== Eukaryotic translation initiation factor 3 subunit L (eif3l) in Xenopus laevis ==

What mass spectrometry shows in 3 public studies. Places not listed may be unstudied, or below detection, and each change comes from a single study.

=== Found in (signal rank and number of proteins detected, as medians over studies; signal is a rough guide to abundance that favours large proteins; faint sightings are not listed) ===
animal cap blastomeres  rank 410 of 740 (1 study)
oocytes  rank 1500 of 5100 (1 study)

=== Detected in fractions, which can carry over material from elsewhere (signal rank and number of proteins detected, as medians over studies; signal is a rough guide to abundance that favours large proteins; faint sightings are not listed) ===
egg extract, sucrose gradient fraction  rank 62 of 2000 (1 study)